## LOC100787481, Ubiquitin carboxyl-terminal hydrolase, Glycine max

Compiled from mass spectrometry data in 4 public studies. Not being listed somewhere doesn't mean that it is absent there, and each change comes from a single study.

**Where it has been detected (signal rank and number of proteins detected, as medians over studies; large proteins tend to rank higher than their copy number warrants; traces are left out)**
• leaf	#730 of 7200 (1 study)
• seed	#1100 of 3500 (1 study)
• tofu	#740 of 1300 (1 study)
• root	#3200 of 5500 (1 study)